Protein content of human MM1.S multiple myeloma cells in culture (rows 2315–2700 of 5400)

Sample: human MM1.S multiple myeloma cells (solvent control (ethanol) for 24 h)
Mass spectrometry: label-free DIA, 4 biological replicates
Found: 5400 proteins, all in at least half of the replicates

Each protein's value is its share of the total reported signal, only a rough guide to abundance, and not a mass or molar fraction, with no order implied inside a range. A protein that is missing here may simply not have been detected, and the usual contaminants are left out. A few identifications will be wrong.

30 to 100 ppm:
ABRACL
ABRAXAS2
ACACB/ACACA
ADI1
AK4
ALG1
ALG13
ANKRD28
AP3M2/AP3M1
APOOL
ARF4/ARF1/ARF5
ARFGAP1
ARFIP1
ASPH
ATAD1
ATG3
AUP1
B2M
BLM
BLOC1S1
BRK1
BROX
BUD13
C12orf57
C1orf122
CD58
CENPF
CFAP20
CFAP298
CHCHD1
CHMP1B
CHMP2B
CLPTM1
CLUH
CNOT1
COA3
CPSF2
CPSF4
CWC15
DCAF1
DCTD
DERL1
DFFA
DNAJC10
DPH2
DUSP22
EIF2B2
ELF1
ELP3
EMC1
EMC6
EMC8
EML3
ENY2
EPB41
EPB41L1
EPB41L2
EPS15
EPS15L1
ERAL1
ERGIC1
ERH
ETFA
EXOC3
EXOSC10
FAAH
FAF2
FAHD1
FAHD2A
FIP1L1
FLNB/FLNA/FLNC
GAS2
GATD1
GBP1
GHDC
GMFB
GNL2
GOLIM4
GPRIN3
GRK6
GTF3C1
HBS1L
HDDC2
HSH2D
IDE
IFI35
IKBKG
IRF2BP2
IRF2BPL
IRF5
JUP
LEMD2
LGALS3
LGMN
LRRC57
LYRM2
MAP1S
MAP2K1
MAP2K4
MAP7D1
MAPK14
MAVS
MFF
MIS12
MMP3
MOB1B/MOB1A
MRGBP
MRPL10
MRPL21
MRPS10
MRPS12
MRPS9
MYO1C
NADK
NCF2
NCK1
NELFA
NIF3L1
NME2
NOA1
NOSIP
NRF1
NUBP2
NUDT3
OGFR
OPTN
PAM16
PARD6A
PAXBP1
PDS5A
PHKG2
PIP4K2A
PIR
PLCG1
PNISR
PNKD
POLR1A
POMP
PPP1R8
PPP4R1
PRKD3
PSMG1
PWP1
RAB11FIP1
RAB30
RBM28
RBM33
RBM4
RIF1
RNF40
RPIA
RPP38
RRM1
SAP30BP
SART1
SCCPDH
SCYL1
SEC23B
SH3KBP1
SKIC8
SMAP
SPAG7
SPATS2L
SRP54
SRPK1
STAU2
TAMM41
TAP1
TBL2
TERF2
THOC5
THUMPD1
TJAP1
TJP2
TLE3
TMCO1
TOMM20
TRMT2A
VPS29
WASH6P
WFS1
XIRP1
ZFYVE19

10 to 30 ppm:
AATF
ACOT8
ACOT9
ACTR1A
ADK
AP3S2
ARHGAP27
ARHGEF7
BCKDK
BLOC1S3
BNIP1
BRD2
C2CD5
C9orf78
CAMK2D
CAMK2G
CBLL1
CCDC12
CCDC93
CCNB1
CEP44
CHAF1B
CHLSN
CHMP4A
CHTOP
CMTR1
CNOT9
COA7
COPG2
COX7C
CSNK1A1
CWC25
CYB5R4
CYP51A1
DCAF13
DDX52
DHODH
DICER1
DIS3
DNAH8
DNAJC13
DPF2
DTD1
DYNLL1
ECHDC1
ECI2
EIF4ENIF1
EVI2A
EXOSC1
EXOSC2
FAM114A2
FAM91A1
FGFR1OP2
FMR1
FXR2
GAK
GAS6
GLE1
GNL3L
GOLGA2
GPATCH4
GPKOW
HMCES
HMGN1
HMGN2
HSPBP1
HTATIP2
INTS14
IRF2
ISCA2
ISY1
ITGA4
JAK1
KCNAB2
KLHDC4
LCMT1
LONP2
LPIN1
LRBA
LTV1
LYN
LYPLAL1
MAK16
MARCKSL1
MCMBP
MCTS1
MDP1
MEF2D
METTL13
MKNK1
MRPL27
MRPL57
MRPS21
MTIF2
NCBP3
NDUFB9
NECAP1
NEMF
NFATC2
NFATC2IP
NFU1
NFYC
NME3
NOC3L
NOM1
NR3C1
NRAS
NSUN5
NUDCD3
NVL
OVCA2
PAAF1
PAIP2
PCBD2
PGAM5
PHRF1
PIGT
PIH1D1
PIK3R4
PITHD1
PKN1
PLOD3
PMF1
POGLUT1
PPP2R1B
PPP3CA
PPP6R3
PRCC
PRPSAP2
PTGR3
PTMS
PTRH2
PUM1
RABGEF1
RAP1GDS1
RASA1
RASA2
RBBP6
RBM27
RBM42
RFC1
RNASEH2B
RPS19BP1
RSRC2
SCAMP1
SEC23A
SENP3
SH3BP1
SHMT1
SHPK
SIPA1
SLC25A22
SNAP23
SNRNP40
SPATS2
SPTB/SPTBN1
SPTY2D1
STAG2
STBD1
STK24
STK39
STRN4
STX5
SUN2
SURF4
TBCC
TBL3
TIMM23
TK1
TMA16
TMSB10
TPX2
TRAPPC2L
TRIM21
TRIM47
TRIR
TSN
TTC7A
TUBGCP2
TXNDC11
UBAP1
UBE2G2
UBR5
UBXN7
UFSP2
UPF2
UROD
USE1
UTP14A
UVRAG
VPS16
VPS51
VPS52
WASH3P/WASH2P
WDR37
WDR70
WIPI2
WNK1
XAB2
ZBTB38
ZMAT2
ZNF326
ZNF598